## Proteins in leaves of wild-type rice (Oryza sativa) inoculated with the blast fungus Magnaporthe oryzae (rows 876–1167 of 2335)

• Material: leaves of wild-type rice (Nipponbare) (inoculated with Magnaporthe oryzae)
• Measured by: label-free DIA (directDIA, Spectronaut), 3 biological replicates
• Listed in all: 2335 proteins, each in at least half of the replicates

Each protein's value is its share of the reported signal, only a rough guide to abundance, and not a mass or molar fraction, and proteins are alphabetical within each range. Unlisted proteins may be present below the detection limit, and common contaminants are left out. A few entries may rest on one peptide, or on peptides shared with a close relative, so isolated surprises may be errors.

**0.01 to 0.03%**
ABCG36 (ABC transporter G family member 36); ABCG44 (ABC transporter G family member 44); ABCG53 (ABC transporter G family member 53); ABH1 (Nuclear cap-binding protein subunit 1); ACBP6 (Acyl-CoA-binding domain-containing protein 6); ACLA-3 (ATP-citrate synthase alpha chain protein 3); ADK-A (Adenylate kinase 3); AMPD (Probable AMP deaminase); AMT1-1 (Ammonium transporter 1 member 1); BADH1 (Betaine aldehyde dehydrogenase 1); BASS2 (Probable sodium/metabolite cotransporter BASS2, chloroplastic); BGLU32/BGLU33 (Beta-glucosidase 32); BGLU5 (Beta-glucosidase 5); BSK1-2 (Serine/threonine-protein kinase BSK1-2); BSL1 (Serine/threonine-protein phosphatase BSL1 homolog); BSL2 (Serine/threonine-protein phosphatase BSL2 homolog); CARA (Carbamoyl phosphate synthase small chain, chloroplastic); CAX1a (Vacuolar cation/proton exchanger 1a).
CBP3 (Serine carboxypeptidase 3); CCS (Copper chaperone for superoxide dismutase, chloroplastic); CDSP32 (Thioredoxin-like protein CDSP32, chloroplastic); CERK1 (Chitin elicitor receptor kinase 1); CHLI (Magnesium-chelatase subunit ChlI, chloroplastic); CINV1 (Cytosolic invertase 1); CKX11 (Cytokinin dehydrogenase 11); CPK19 (Calcium-dependent protein kinase 19); CPK8 (Calcium-dependent protein kinase 8); CSN6 (COP9 signalosome complex subunit 6); CYP71Z7 (Ent-cassadiene hydroxylase); CYP75B4 (Flavonoid 3'-monooxygenase CYP75B4); DAPF (Diaminopimelate epimerase, chloroplastic); DGK1 (Diacylglycerol kinase 1); DHAR2 (Probable glutathione S-transferase DHAR2, chloroplastic); DXR (1-deoxy-D-xylulose 5-phosphate reductoisomerase, chloroplastic); ERDJ2 (DnaJ protein ERDJ2); ERDJ3B (DnaJ protein ERDJ3B).
EXPB2 (Expansin-B2); F3H-2 (Flavanone 3-dioxygenase 2); FTSH7 (ATP-dependent zinc metalloprotease FTSH 7, chloroplastic); GER7 (Germin-like protein 3-7); GF14A (14-3-3-like protein GF14-A); GF14C (14-3-3-like protein GF14-C); GF14F (14-3-3-like protein GF14-F); HSP81-1 (Heat shock protein 81-1); ICL (Isocitrate lyase); IRL4 (Plant intracellular Ras-group-related LRR protein 4); IRL7 (Plant intracellular Ras-group-related LRR protein 7); IRX14 (Probable beta-1,4-xylosyltransferase IRX14); ISPD (2-C-methyl-D-erythritol 4-phosphate cytidylyltransferase, chloroplastic); LOC_Os01g53910.1 (Dehydrogenase); LOC_Os03g01420 (Expressed protein); LOC_Os03g02030 (Folylpolyglutamate synthase); LOC_Os03g03180 (Os03g0123600 protein); LOC_Os03g03610 (1,3-beta-glucan synthase).
LOC_Os03g03670 (Expressed protein); LOC_Os03g04240 (glutathione transferase); LOC_Os03g04440 (Expressed protein); LOC_Os03g04470 (Expressed protein); LOC_Os03g04930 (Os03g0142900 protein); LOC_Os03g04960 (cysteine--tRNA ligase); LOC_Os03g05812 (Expressed protein); LOC_Os03g06270 (Retrotransposon protein, putative, unclassified); LOC_Os03g06330 (non-specific serine/threonine protein kinase); LOC_Os03g07080 (poly(A)-specific ribonuclease); LOC_Os03g09880 (Membrane protein, putative, expressed); LOC_Os03g10170 (Uncharacterized protein); LOC_Os03g11590 (Integral membrane family protein, putative, expressed); LOC_Os03g12360 (alpha,alpha-trehalose-phosphate synthase (UDP-forming)); LOC_Os03g12810 (Maf family protein, putative, expressed); LOC_Os03g13110 (Transposon protein, putative, Mariner sub-class); LOC_Os03g13540 (Purple acid phosphatase); LOC_Os03g14890 (Mitochondrial import inner membrane translocase subunit Tim21).
LOC_Os03g15120 (Imidazole glycerol phosphate synthase hisHF); LOC_Os03g15740 (Calcium-binding EF hand family protein, putative, expressed); LOC_Os03g15870 (Large ribosomal subunit protein uL4c); LOC_Os03g15900 (SH3 domain containing protein, expressed); LOC_Os03g15950 (phosphopyruvate hydratase); LOC_Os03g16350 (DNA-binding protein, putative, expressed); LOC_Os03g17000 (UDP-glucose 4,6-dehydratase); LOC_Os03g17070 (ATP synthase B chain, chloroplast, putative, expressed); LOC_Os03g17180 (ABC transporter family protein, putative, expressed); LOC_Os03g19400 (Expressed protein); LOC_Os03g20520 (Serologically defined breast cancer antigen NY-BR-84, putative, expressed); LOC_Os03g20860 (Expressed protein); LOC_Os03g21540 (non-specific serine/threonine protein kinase); LOC_Os03g21730 (Leucine-rich repeat transmembrane protein kinase, putative, expressed); LOC_Os03g27970 (Pre-mRNA-processing factor 17); LOC_Os03g30830 (Expressed protein); LOC_Os03g37970 (60S ribosomal protein L13); LOC_Os03g39000 (Inositol-1-monophosphatase).
LOC_Os03g40010 (Expressed protein); LOC_Os03g40920 (Expressed protein); LOC_Os03g42900 (KH domain containing protein, expressed); LOC_Os03g43760 (non-specific serine/threonine protein kinase); LOC_Os03g43850 (DNA repair protein recA, chloroplast, putative, expressed); LOC_Os03g45320 (3-isopropylmalate dehydrogenase); LOC_Os03g45720 (Glyoxalase family protein, expressed); LOC_Os03g47610 (Os03g0679700 protein); LOC_Os03g48140 (Unconventional myosin heavy chain, putative, expressed); LOC_Os03g48850 (valine--tRNA ligase); LOC_Os03g50160 (Plantacyanin); LOC_Os03g51140 (HEAT repeat family protein, expressed); LOC_Os03g51160 (Calcium load-activated calcium channel); LOC_Os03g51250 (Adenylyl cyclase-associated protein); LOC_Os03g51950 (Expressed protein); LOC_Os03g51960 (Os03g0729300 protein); LOC_Os03g52490 (Expressed protein); LOC_Os03g53310 (Emp24/gp25L/p24 family protein, expressed).
LOC_Os03g53590 (Expressed protein); LOC_Os03g54900 (non-specific serine/threonine protein kinase); LOC_Os03g55164 (WRKY DNA binding domain containing protein, expressed); LOC_Os03g56840 (Obg-like ATPase 1); LOC_Os03g57100 (Os03g0784400 protein); LOC_Os03g57420 (ML domain protein, putative, expressed); LOC_Os03g57880 (glucan endo-1,3-beta-D-glucosidase); LOC_Os03g58700 (Vacuolar protein sorting-associated protein 35); LOC_Os03g58840 (Os03g0803000 protein); LOC_Os03g59610 (Os03g0810800 protein); LOC_Os03g59700 (Peptidyl-prolyl cis-trans isomerase); LOC_Os03g60780 (Armadillo/beta-catenin-like repeat family protein, expressed); LOC_Os03g61470 (Expressed protein); LOC_Os03g61710 (Galactokinase, putative, expressed); LOC_Os03g61990 (Os03g0836200 protein); LOC_Os03g62020 (Harpin-induced protein 1 containing protein); LOC_Os03g62180 (Receptor-like serine/threonine-protein kinase); LOC_Os03g62790 (Pirin, putative, expressed).
LOC_Os03g63590 (Cleavage and polyadenylation specificity factor, 73 kDa subunit, putative, expressed); LOC_Os03g63940 (Os03g0856400 protein); LOC_Os03g64080 (Retrotransposon protein, putative, Ty1-copia subclass); LOC_Os09g27210 (phospholipid:diacylglycerol acyltransferase); LOC_Os10g02480 (NADH-dependent oxidoreductase 2, putative, expressed); LOC_Os10g11110 (Expressed protein); LOC_Os10g17489 (Glycosyltransferase); LOC_Os10g18340 (Expressed protein); LOC_Os10g22380 (glutamate--tRNA ligase); LOC_Os10g25780 (Delta(24)-sterol reductase); LOC_Os10g26400 (Oxidoreductase, putative, expressed); LOC_Os10g28320 (Auxin-induced protein PCNT115, putative, expressed); LOC_Os10g29620 (non-specific serine/threonine protein kinase); LOC_Os10g30370 (Splicing factor, CC1-like family protein, expressed); LOC_Os10g30750 (Appr-1-p processing enzyme family protein, putative, expressed); LOC_Os10g32400 (PsbP family protein, expressed); LOC_Os10g32830 (Kinase, pfkB family protein); LOC_Os10g33230 (Os10g0470900 protein).
LOC_Os10g34030 (Zinc finger, C3HC4 type family protein, expressed); LOC_Os10g34180 (Nascent polypeptide-associated complex subunit beta); LOC_Os10g35940 (Folylpolyglutamate synthase); LOC_Os10g36000 (Remorin, C-terminal region family protein, expressed); LOC_Os10g36350 (MSP domain containing protein, expressed); LOC_Os10g36848 (Cytochrome P450 84A1, putative, expressed); LOC_Os10g37340 (Cys/Met metabolism PLP-dependent enzyme family protein, expressed); LOC_Os10g39620 (Ubiquitin family protein, expressed); LOC_Os10g41440 (KH domain-containing protein, putative, expressed); LOC_Os11g01600 (Macrophage migration inhibitory factor family protein, expressed); LOC_Os11g02100 (peroxidase); LOC_Os11g03050 (ethanolamine-phosphate cytidylyltransferase); LOC_Os11g03890 (Heterogeneous nuclear ribonucleoprotein, putative, expressed); LOC_Os11g04010 (Latex-abundant protein, putative, expressed); LOC_Os11g04180 (protein-tyrosine-phosphatase); LOC_Os11g04490 (Saccharopine dehydrogenase family protein, expressed); LOC_Os11g04980 (Long-chain-fatty-acid--CoA ligase); LOC_Os11g05562 (40S ribosomal protein S25).
LOC_Os11g06390 (Actin); LOC_Os11g07930 (Os11g0181800 protein); LOC_Os11g10750 (Carboxypeptidase); LOC_Os11g11890 (Protein kinase domain containing protein, expressed); LOC_Os11g11960 (NBS-LRR type disease resistance protein, putative, expressed); LOC_Os11g13670 (Expressed protein); LOC_Os11g13750 (Expressed protein); LOC_Os11g13810 (Non-lysosomal glucosylceramidase); LOC_Os11g14420 (Protein kinase domain containing protein, expressed); LOC_Os11g16410 (Oxidoreductase, short chain dehydrogenase/reductase family protein, expressed); LOC_Os11g32320 (Expressed protein); LOC_Os11g39670 (serine--tRNA ligase); LOC_Os12g01500 (Os12g0105700 protein); LOC_Os12g06020 (Dcp1-like decapping family protein, expressed); LOC_Os12g06640 (Expressed protein); LOC_Os12g07190 (CBS domain-containing protein, putative, expressed); LOC_Os12g07450 (Os12g0172500 protein); LOC_Os12g07670 (Transmembrane 9 superfamily member).
LOC_Os12g08170 (Dihydrolipoamide acetyltransferase component of pyruvate dehydrogenase complex); LOC_Os12g12370 (Outer envelope protein, putative, expressed); LOC_Os12g21710 (Expressed protein); LOC_Os12g21870 (Intron maturase, type II family protein, putative, expressed); LOC_Os12g21890 (Os12g0407500 protein); LOC_Os12g31830 (Hydrolase, carbon-nitrogen family protein, expressed); LOC_Os12g33020 (Mitochondrial import inner membrane translocase subunit Tim17/Tim22/Tim23 family protein, putative, expressed); LOC_Os12g35360 (Os12g0538900 protein); LOC_Os12g35570 (Tryptophan--tRNA ligase, cytoplasmic); LOC_Os12g36810 (Glycoside hydrolase family 28 protein, putative, expressed); LOC_Os12g38110 (Importin-beta N-terminal domain containing protein, expressed); LOC_Os12g38170 (Os12g0569500 protein); LOC_Os12g39860 (adenine phosphoribosyltransferase); LOC_Os12g42210 (Protease Do-like 5, chloroplast, putative, expressed); LOC_Os12g43450 (Os12g0630200 protein); LOC_Os12g43520 (CbbY protein, putative, expressed); LOC_Os12g43640 (non-specific serine/threonine protein kinase); LOC_Os12g44020 (Purple acid phosphatase).
LTPL1 (Non-specific lipid transfer protein-like 1); MKK1 (Mitogen-activated protein kinase kinase 1); MPK12 (Mitogen-activated protein kinase 12); MPK2 (Mitogen-activated protein kinase 2); MPK5 (Mitogen-activated protein kinase 5); MYC2 (Transcription factor MYC2); NIT4 (Bifunctional nitrilase/nitrile hydratase NIT4); OEP80 (Outer envelope protein 80, chloroplastic); OPR5 (Putative 12-oxophytodienoate reductase 5); Os01g0197200 (DEAD-box ATP-dependent RNA helicase 20); Os01g0233000 (Salt stress root protein RS1); Os01g0253300 (Importin subunit alpha-1a); Os01g0549400 (DEAD-box ATP-dependent RNA helicase 40); Os01g0587000 (Probable V-type proton ATPase subunit d); Os01g0710700 (Phospholipase A1-II 5); Os01g0911100 (DEAD-box ATP-dependent RNA helicase 30); Os02g0149800 (Probable protein phosphatase 2C 10); Os02g0506500 (Ubiquitin-like modifier-activating enzyme 5).
Os02g0564100 (PHD finger protein ALFIN-LIKE 7); Os02g0639900 (Thioredoxin M1, chloroplastic); Os02g0714600 (Ribose-phosphate pyrophosphokinase 4); Os03g0158200 (DEAD-box ATP-dependent RNA helicase 38); Os03g0283600 (Cardiolipin synthase (CMP-forming)); Os03g0711500 (Coatomer subunit alpha-2); Os04g0119400 (Pyruvate dehydrogenase E1 component subunit alpha-3, chloroplastic); Os04g0179200 (Momilactone A synthase); Os05g0557000 (Large ribosomal subunit protein eL43y); Os05g0567100 (Aspartic proteinase oryzasin-1); Os06g0731800 (Clathrin light chain 2); Os07g0507000 (Probable protein phosphatase 2C 62); Os07g0689300 (Lon protease homolog, mitochondrial); Os08g0117300 (Small ribosomal subunit protein uS15y); Os08g0176100 (Phosphopantothenate--cysteine ligase 2); Os08g0237200 (Probable mannose-1-phosphate guanylyltransferase 3); Os08g0433100 (GDT1-like protein 5); Os08g0547100 (Probable 6-phosphogluconolactonase 3, chloroplastic).
Os09g0345700 (Probable NADH kinase); Os09g0442300 (Oryzain gamma chain); Os09g0505700 (Ribulose-phosphate 3-epimerase, cytoplasmic isoform); Os09g0553600 (Nicotinate-nucleotide pyrophosphorylase [carboxylating], chloroplastic); Os09g0569400 (Cleavage and polyadenylation specificity factor subunit 2); Os10g0516300 (Electron transfer flavoprotein-ubiquinone oxidoreductase, mitochondrial); Os11g0472000 (Zinc finger CCCH domain-containing protein 63); Os11g0599500 (DEAD-box ATP-dependent RNA helicase 52C); Os12g0285500 (Probable Ufm1-specific protease); Os12g0429200 (Beta-galactosidase 15); Os12g0624000 (5-methyltetrahydropteroyltriglutamate--homocysteine methyltransferase 2); Os12g0628600 (Thaumatin-like protein); OSH45 (Homeobox protein knotted-1-like 13); OSK1 (Serine/threonine protein kinase OSK1); OSK3 (Serine/threonine protein kinase OSK3); PANC (Pantoate--beta-alanine ligase); PDIL1-4 (Protein disulfide isomerase-like 1-4); PDIL2-3 (Protein disulfide isomerase-like 2-3).
PEX11-5 (Peroxisomal membrane protein 11-5); PIP1-1 (Aquaporin PIP1-1); PIP1-3 (Aquaporin PIP 1-3); PL10A (DEAD-box ATP-dependent RNA helicase 37); PMM (Phosphomannomutase); PP2A2 (Serine/threonine-protein phosphatase PP2A-2 catalytic subunit); PSD2 (Phosphatidylserine decarboxylase proenzyme 2); RACK1B (Small ribosomal subunit protein RACK1y); RBP-P (RNA-binding protein P); RHD3 (Protein ROOT HAIR DEFECTIVE 3); RINO1 (Inositol-3-phosphate synthase 1); ROC2/ROC7/ROC1 (Homeobox-leucine zipper protein ROC2); ROMT-17 (Tricin synthase 2); RPS3A (Small ribosomal subunit protein eS1); RUB2/RUB1 (Ubiquitin-NEDD8-like protein RUB2); SAPK6 (Serine/threonine-protein kinase SAPK6); SCP26 (Serine carboxypeptidase-like 26); SGT1 (Protein SGT1 homolog).
SPP3 (Probable sucrose-phosphatase 3); SSII-2 (Soluble starch synthase 2-2, chloroplastic/amyloplastic); STT3B (Dolichyl-diphosphooligosaccharide--protein glycosyltransferase subunit STT3B); SUS1 (Sucrose synthase 1); SUS4 (Sucrose synthase 4); SUS5 (Sucrose synthase 5); SUS6 (Sucrose synthase 6); TCTP (Translationally-controlled tumor protein homolog); TPR2 (Protein TOPLESS-RELATED PROTEIN 2); TUBB6 (Tubulin beta-6 chain); UAH (Ureidoglycolate hydrolase); UAM2 (Probable inactive UDP-arabinopyranose mutase 2); UMPS2 (Uridine 5'-monophosphate synthase); URA6 (UMP-CMP kinase 3); URH1 (Probable uridine nucleosidase 1); URH2 (Probable uridine nucleosidase 2); VLN3 (Villin-3); XAT3 (Alpha-1,3-arabinosyltransferase XAT3).
XDH (Xanthine dehydrogenase); XOAT1 (Xylan O-acetyltransferase 1); Y14A (RNA-binding protein Y14A); YSL13 (Probable metal-nicotianamine transporter YSL13).